# hcnC (Hydrogen cyanide synthase subunit HcnC), Pseudomonas aeruginosa

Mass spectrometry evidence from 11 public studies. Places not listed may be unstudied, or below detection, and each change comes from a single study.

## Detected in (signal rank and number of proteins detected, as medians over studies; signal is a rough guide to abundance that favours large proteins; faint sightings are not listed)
cultured cells	rank 1100 of 2900 (10 studies, middle half 620 to 1900)
cultured cells (Pseudomonas aeruginosa with Pseudomonas phage WCHPA-P1)	rank 1400 of 3400 (1 study)

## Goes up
aztreonam (4 h) vs untreated 4 h control [Pseudomonas aeruginosa clinical isolate LESB58 grown in cation-adjusted Mueller-Hinton broth]: 1.5-fold (n=4)
piperacillin (4 h) vs untreated 4 h control [Pseudomonas aeruginosa clinical isolate LESB58 grown in cation-adjusted Mueller-Hinton broth]: 1.6-fold (n=4)

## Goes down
oxaborole-resistant mutant 5 vs wild type [Pseudomonas aeruginosa cultured in LB medium to early stationary phase]: 2.2-fold (n=4)
oxaborole-resistant mutant 7 vs wild type [Pseudomonas aeruginosa cultured in LB medium to early stationary phase]: 1.9-fold (n=4)
oxaborole-resistant mutant 10 vs wild type [Pseudomonas aeruginosa cultured in LB medium to early stationary phase]: 2-fold (n=4)
oxaborole-resistant mutant 11 vs wild type [Pseudomonas aeruginosa cultured in LB medium to early stationary phase]: 2.8-fold (n=4)